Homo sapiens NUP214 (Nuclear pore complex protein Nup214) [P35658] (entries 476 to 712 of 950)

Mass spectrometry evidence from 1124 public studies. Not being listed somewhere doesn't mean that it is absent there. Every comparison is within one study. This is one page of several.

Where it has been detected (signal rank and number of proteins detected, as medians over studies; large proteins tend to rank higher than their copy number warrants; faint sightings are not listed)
N/TERT keratinocytes | no. 1800 of 4700 (1 study)
DU145 cells | no. 2000 of 6200 (2 studies)
chronic lymphocytic leukemia cells | no. 1600 of 3800 (3 studies, 1400 to 2100)
NUGC cells | no. 1200 of 2200 (1 study)
KARPAS-45 cells | no. 1500 of 3400 (1 study)
choroid plexus organoids | no. 2000 of 6300 (1 study)
BxPC-3 cells | no. 1500 of 3300 (3 studies)
blood neutrophils | no. 1600 of 3900 (6 studies, 1100 to 2600)
MO3.13 cells | no. 1200 of 2000 (3 studies, 680 to 1500)
hepatic stellate cells | no. 2100 of 6400 (1 study)
SQ20B cells | no. 1500 of 3200 (1 study)
AMO-1 cells | no. 1600 of 3900 (2 studies, 1300 to 2000)
CD8+ CAR-T cells | no. 2100 of 6400 (1 study)
THP-1 macrophages | no. 1900 of 5200 (6 studies, 1300 to 3400)
cardiac organoids | no. 1900 of 5200 (2 studies, 1400 to 2400)
anterior lens capsule | no. 2000 of 5500 (1 study)
HK-2 cells | no. 1800 of 4600 (2 studies, 1500 to 2100)
UPMM2 cells | no. 1500 of 3000 (1 study)
CD4+ CAR-T cells | no. 1900 of 5100 (1 study)
exocrine pancreas parenchyma | no. 2000 of 5900 (1 study)
skin-derived mast cells | no. 1700 of 4100 (1 study)
MFM223 and MDA-MB-231 cells | no. 2200 of 6900 (1 study)
iPSC-derived neurons | no. 2200 of 6800 (6 studies, 1100 to 3100)
OE33 cells | no. 1800 of 4600 (2 studies, 1800 to 1900)
kidney tubulointerstitium | no. 2200 of 6800 (1 study)
liver spheroids | no. 2100 of 5900 (1 study)
ACHN cells | no. 1600 of 3400 (1 study)
MNT-1 cells | no. 2100 of 5800 (2 studies, 1400 to 2700)
HSB-2 cells | no. 1600 of 3300 (1 study)
Panc-1 cells | no. 2200 of 6600 (5 studies, 870 to 2800)
dermal fibroblasts | no. 2000 of 5700 (9 studies, middle half 1800 to 2300)
LGG275 astrocytoma cells | no. 2000 of 5300 (1 study)
HPAF-II cells | no. 1600 of 3400 (2 studies, 1300 to 1900)
skull bone marrow | no. 1800 of 4300 (1 study)
stem cell-derived cardiomyocyte aggregates | no. 1700 of 4000 (1 study)
breast tumor | no. 1800 of 4400 (6 studies, 1400 to 3000)
brainstem organoids | no. 1500 of 3000 (1 study)
HFE cells | no. 1100 of 1700 (1 study)
imBMEP-A cells | no. 1600 of 3500 (1 study)
iPSC-derived microglia | no. 2300 of 6700 (2 studies, 1400 to 3100)
ovarian carcinoma | no. 1800 of 4400 (1 study)
coronary artery endothelial cells | no. 1900 of 4800 (2 studies, 1700 to 2100)
LUHMES cells | no. 1900 of 4700 (2 studies, 1700 to 2100)
limbal epithelial stem cells | no. 1800 of 4100 (1 study)
NCI-H2030 cells | no. 2100 of 5600 (2 studies, 1000 to 3200)
BT40 cells | no. 1900 of 4600 (1 study)
SW1463 cells | no. 2600 of 8600 (1 study)
intestinal epithelial cell monolayers | no. 2100 of 5500 (1 study)
lung tumor | no. 2100 of 5700 (4 studies, 980 to 3400)
low-density neutrophils | no. 1600 of 3200 (1 study)
pancreas | no. 2200 of 6200 (3 studies, 2000 to 2700)
myotubes | no. 1700 of 3500 (2 studies, 1100 to 2200)
pancreatic islets | no. 1900 of 4700 (3 studies, 1100 to 2200)
cerebral organoids | no. 2200 of 6100 (7 studies, 1100 to 2500)
kidney cortex | no. 2200 of 6200 (1 study)
bronchial epithelial cells | no. 1900 of 4600 (2 studies, 1400 to 2500)
transplanted colon organoids | no. 1900 of 4700 (1 study)
Caki-2 cells | no. 1600 of 3300 (1 study)
HMy2.C1R cells | no. 2500 of 7700 (1 study)
786-O cells | no. 1300 of 1900 (2 studies, 1000 to 1500)
myoblasts | no. 1500 of 2700 (2 studies, 1100 to 1900)
PL45 cells | no. 1500 of 2500 (1 study)
H1688 cells | no. 1400 of 2200 (1 study)
leukemic stem/progenitor cells | no. 2600 of 7800 (1 study)
skeletal muscle myotubes | no. 1700 of 3400 (2 studies, 1200 to 2200)
intrahepatic cholangiocarcinoma cell lines | no. 1500 of 2700 (1 study)
RPE1 cells | no. 1800 of 3800 (4 studies, 1600 to 2800)
SNU-387 cells | no. 2300 of 6300 (2 studies, 2200 to 2400)
umbilical cord blood | no. 1400 of 2200 (1 study)
Hs 766T cells | no. 1400 of 2400 (2 studies, 1400 to 1500)
pelvis | no. 2200 of 5400 (1 study)
iPSC-derived midbrain progenitor cells | no. 2400 of 6700 (1 study)
epithelial cells | no. 1600 of 2900 (1 study)
HEK293A cells | no. 2000 of 4400 (1 study)
H226 cells | no. 1700 of 3100 (1 study)
QH cells | no. 1800 of 3500 (1 study)
92-1 cells | no. 1600 of 2900 (1 study)
mobilized peripheral blood CD34+ cells | no. 2700 of 8300 (1 study)
CD8+ T cells | no. 1600 of 2800 (2 studies, 1200 to 2000)
VL-17A cells | no. 2300 of 6100 (1 study)
esophagus | no. 2300 of 5800 (3 studies, 2000 to 3100)
glioblastoma tumor | no. 1700 of 3100 (1 study)
HCT-15 cells | no. 2300 of 5900 (2 studies, 1300 to 3300)
exocrine pancreas | no. 2300 of 5800 (2 studies, 1800 to 2800)
MKN cells | no. 1400 of 2200 (1 study)
skin fibroblasts | no. 1900 of 4100 (7 studies, 590 to 2700)
HEL cells | no. 2200 of 5500 (1 study)
placental villi | no. 1700 of 3200 (1 study)
bone marrow mesenchymal progenitor cells | no. 1800 of 3500 (1 study)
SUIT-2 cells | no. 1500 of 2500 (1 study)
meibomian gland carcinoma cells | no. 1900 of 3800 (1 study)
Huh7 xenograft tumor (Homo sapiens with Mus musculus) | no. 2000 of 4400 (1 study)
vertebra | no. 2300 of 5700 (1 study)
podocytes | no. 1600 of 2900 (1 study)
placental villi (Homo sapiens with Zika virus) | no. 1700 of 3200 (1 study)
internal thoracic artery endothelial cells | no. 1700 of 3000 (1 study)
triple-negative breast cancer cells | no. 1500 of 2300 (1 study)
CuFi-5 cells | no. 1900 of 3700 (1 study)
placenta barrier model | no. 2600 of 7000 (1 study)
glioblastoma stem cells | no. 1700 of 2900 (2 studies, 1500 to 1900)
HPDE cells | no. 1600 of 2500 (1 study)
H1792 cells | no. 1700 of 2900 (1 study)
cartilage chondrocytes | no. 1700 of 3100 (1 study)
blastocyst | no. 2400 of 5800 (1 study)
myoblasts (Homo sapiens with Zika virus) | no. 1800 of 3300 (1 study)
tonsil | no. 2200 of 5000 (1 study)
IMR-32 cells | no. 1800 of 3200 (1 study)
honeycomb cyst airway | no. 1900 of 3500 (1 study)
LPS141 cells | no. 2600 of 6600 (1 study)
HSC-6 cells | no. 1800 of 3200 (1 study)
melanoma tumor | no. 1700 of 2700 (1 study)
ventricular zone | no. 1600 of 2600 (1 study)
pancreatic stellate cells | no. 2100 of 4200 (1 study)
Patu-T cells | no. 1700 of 2800 (1 study)
LN-18 cells | no. 1500 of 2300 (1 study)
Huh-7 Lunet cells | no. 1700 of 2700 (1 study)
cultured adipocytes | no. 2500 of 6000 (1 study)
AGS cells | no. 2400 of 5300 (3 studies, 2000 to 2400)
KGN cells | no. 2100 of 4100 (3 studies, 1600 to 2400)
organotypic epidermis | no. 2700 of 6700 (1 study)
lung | no. 2400 of 5300 (4 studies, 490 to 3300)
oral squamous cell carcinoma | no. 2200 of 4600 (1 study)
intermediate monocytes | no. 2100 of 4100 (1 study)
diffuse intrinsic pontine glioma cells | no. 1700 of 2600 (1 study)
aortic smooth muscle cells | no. 2400 of 5300 (1 study)
CHLA-266 cells | no. 1700 of 2700 (1 study)
dental pulp stem cells | no. 2200 of 4400 (1 study)
NCI-H292 cells | no. 2600 of 6000 (1 study)
OMM2.5 cells | no. 1900 of 3400 (1 study)
UPMM3 cells | no. 1900 of 3200 (1 study)
RMG-1 cells | no. 1700 of 2500 (1 study)
prostate cancer organoids | no. 2800 of 7100 (1 study)
skull | no. 2400 of 5100 (1 study)
heart left ventricle | no. 2800 of 6800 (2 studies, 2400 to 3200)
germinal vesicle oocytes | no. 2600 of 6000 (1 study)
hepatocytes | no. 2400 of 5100 (3 studies, 2100 to 3000)
cerebellum | no. 1900 of 3300 (1 study)
H1944 cells | no. 1800 of 2700 (1 study)
white matter | no. 2800 of 6900 (1 study)
brain organoids (Homo sapiens with Oropouche virus) | no. 2500 of 5200 (1 study)
HepAD38 cells | no. 2300 of 4400 (1 study)
right atrium | no. 2500 of 5200 (2 studies, 2100 to 2800)
H1975 cells | no. 1900 of 3000 (1 study)
prefrontal cortex | no. 3200 of 8500 (1 study)
pancreatic stroma | no. 2500 of 5300 (1 study)
dentate gyrus | no. 2400 of 4900 (1 study)
iPSC-derived cardiomyocyte differentiation culture | no. 2300 of 4400 (1 study)
thoracic aorta | no. 2900 of 6800 (1 study)
LN-229 cells | no. 1900 of 2900 (1 study)
C3A cells | no. 2100 of 3400 (1 study)
SK-N-BE(2)-C cells | no. 2400 of 4700 (1 study)
brain | no. 2500 of 5100 (3 studies, 2000 to 3000)
monocyte-derived mature dendritic cells (Homo sapiens with Human alphaherpesvirus 1) | no. 2200 of 3900 (1 study)
liver | no. 2600 of 5400 (8 studies, middle half 2100 to 3000)
microglia | no. 3100 of 7200 (1 study)
adrenal gland | no. 3000 of 6900 (2 studies, 2400 to 3600)
colorectal tumor | no. 2600 of 5100 (4 studies, 2200 to 2700)
glioblastoma primary cells | no. 2100 of 3200 (1 study)
colon goblet cells | no. 3000 of 6800 (1 study)
HGEK-16 gingival keratinocytes (Homo sapiens with Aggregatibacter actinomycetemcomitans) | no. 2100 of 3300 (1 study)
HGEK-16 gingival keratinocytes | no. 2000 of 3100 (1 study)
143B cells | no. 2500 of 4500 (1 study)
epidermis of skin equivalent | no. 2200 of 3700 (1 study)
SK-HEP-1 cells | no. 2200 of 3600 (1 study)
skin mast cells | no. 2000 of 2900 (1 study)
colon mucosa | no. 2500 of 4600 (2 studies, 2400 to 2600)
colorectal adenoma | no. 2700 of 5200 (2 studies, 2400 to 2900)
THP-1 cells (Homo sapiens with Mycobacterium marinum) | no. 2100 of 3100 (1 study)
skin | no. 2400 of 4200 (6 studies, 1800 to 3000)
HCC1937 cells | no. 2400 of 4100 (1 study)
colon | no. 2500 of 4400 (5 studies, 1500 to 2800)
HGEK-16 gingival keratinocytes (Homo sapiens with Aggregatibacter aphrophilus) | no. 2200 of 3300 (1 study)
macrophages | no. 2400 of 3900 (1 study)
breast | no. 3100 of 6600 (2 studies, 1900 to 4300)
Tig120 fibroblasts | no. 2200 of 3500 (1 study)
monocyte-derived macrophages | no. 2900 of 5800 (5 studies, 1600 to 3900)
iPSC-derived dopaminergic neurons | no. 3600 of 8800 (1 study)
carotid atherosclerotic plaque | no. 2600 of 4400 (1 study)
cerebral cortex | no. 3100 of 6200 (2 studies, 2900 to 3200)
subcutaneous adipose tissue | no. 2700 of 4800 (2 studies, 2200 to 3200)
HGEK-16 gingival keratinocytes (Homo sapiens with Aggregatibacter aphrophilus with Aggregatibacter actinomycetemcomitans) | no. 2300 of 3300 (1 study)
HMEC-1 cells | no. 2300 of 3300 (1 study)
2-cell embryo | no. 3100 of 6100 (1 study)
SCC-25 cells | no. 2300 of 3300 (1 study)
bone marrow stromal stem cells | no. 2400 of 3700 (1 study)
Purkinje cells | no. 2300 of 3400 (1 study)
paraganglioma | no. 2400 of 3500 (1 study)
craniopharyngioma | no. 2900 of 5300 (1 study)
mature monocyte-derived dendritic cells | no. 2500 of 3800 (1 study)
left atrium | no. 3000 of 5300 (1 study)
PEO1 cells | no. 3300 of 6300 (1 study)
skin organoid epidermis | no. 3500 of 7100 (1 study)
mature monocyte-derived dendritic cells (Homo sapiens with human herpesvirus 2) | no. 2600 of 3800 (1 study)
soleus muscle | no. 3200 of 5800 (1 study)
coronary artery smooth muscle cells | no. 2600 of 3800 (1 study)
bile duct | no. 2900 of 4600 (1 study)
left ventricle | no. 3300 of 6100 (2 studies, 3000 to 3600)
jejunal enteroids | no. 3500 of 6700 (1 study)
kidney organoids | no. 2800 of 4200 (1 study)
colon cancer cells | no. 3400 of 6100 (1 study)
monocyte-derived mature dendritic cells (Homo sapiens with Human alphaherpesvirus 2) | no. 2700 of 3900 (1 study)
stem cell-derived islets | no. 3000 of 4700 (1 study)
intestinal organoid monolayers (Homo sapiens with microbial community) | no. 3500 of 6300 (1 study)
nasal epithelium ALI culture | no. 2900 of 4300 (1 study)
myocardium | no. 3400 of 6000 (1 study)
kidney | no. 3000 of 4500 (3 studies, 1700 to 3400)
nasal epithelium ALI culture (Homo sapiens with Severe acute respiratory syndrome coronavirus 2) | no. 2900 of 4300 (1 study)
IMR-90 cells | no. 3900 of 7500 (1 study)
bronchoalveolar lavage fluid | no. 3100 of 4600 (1 study)
skeletal muscle | no. 3200 of 5100 (1 study)
lung adenocarcinoma cells | no. 3900 of 7100 (2 studies, 3100 to 4700)
lung microvascular endothelial cells | no. 3100 of 4600 (1 study)
jejunal enterocytes | no. 4000 of 6200 (1 study)
cervical squamous cell carcinoma cells | no. 4100 of 6300 (1 study)
hippocampal graft (Homo sapiens with Mus musculus) | no. 4600 of 7600 (1 study)

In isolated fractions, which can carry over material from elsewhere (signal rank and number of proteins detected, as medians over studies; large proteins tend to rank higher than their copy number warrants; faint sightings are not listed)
Huh7 cells, nucleus | no. 120 of 4200 (1 study)
RPE1 cells, chromatin | no. 130 of 4600 (1 study)
K562 cells, NP-40-soluble fraction | no. 200 of 5400 (1 study)
fibroblasts, nucleus (Homo sapiens with Murine respirovirus) | no. 280 of 6600 (1 study)
HL-60 cells, nucleus | no. 130 of 1300 (1 study)
fibroblasts, nucleus | no. 280 of 6600 (1 study)
HEK293 cells, chromatin | no. 270 of 4500 (1 study)
HEK293 cells, polysome fractions 11-20 | no. 210 of 2300 (1 study)
K562 cells, lysosomal insoluble fraction | no. 330 of 3600 (1 study)
foreskin fibroblasts, nucleus | no. 410 of 4500 (1 study)
PC-3 cells, membranes | no. 430 of 4600 (1 study)
HEK293 cells, Sarkosyl-soluble fraction | no. 400 of 3300 (1 study)
KBM-7 cells, chromatin | no. 400 of 3200 (1 study)
Huh7 cells, cytoplasm | no. 610 of 5700 (1 study)
RS4;11 cells, cell surface | no. 430 of 2600 (1 study)
HEK293 cells, polysome fractions 9-10 | no. 450 of 2900 (1 study)
fibroblasts, cytosol | no. 670 of 6100 (1 study)
keratinocytes, integrin adhesion complexes | no. 340 of 1500 (1 study)
ARH-77 cells, cell surface | no. 460 of 2500 (1 study)
fibroblasts, cytosol (Homo sapiens with Murine respirovirus) | no. 740 of 5900 (1 study)
EBV B lymphoblastoid cells, cell surface | no. 510 of 2700 (1 study)
fibroblasts, organelles | no. 830 of 6700 (1 study)